Title: Gallus gallus TMCO1, Calcium load-activated calcium channel [A0A1L1RIN1]

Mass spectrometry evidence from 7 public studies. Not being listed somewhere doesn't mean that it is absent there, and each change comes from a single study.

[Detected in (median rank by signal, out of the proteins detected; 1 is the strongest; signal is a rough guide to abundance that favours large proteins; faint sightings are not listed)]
• chondrogenic micromass culture; no. 1100 of 5900 (1 study)
• liver; no. 1000 of 5300 (1 study)
• midbrain; no. 1300 of 5800 (1 study)
• DT40 cells; no. 2100 of 5100 (2 studies, 1700 to 2500)
• brain; no. 2400 of 6300 (1 study)

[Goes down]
• chondrogenic micromass cultures from chicken embryonic limb bud chondroprogenitor cells | day 6 vs day 1 of chondrogenic culture | 1.7x (n=3)

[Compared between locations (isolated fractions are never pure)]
• Gallus gallus embryo cells | migrasomes (collagen) vs cell body | 2.1x higher (n=3)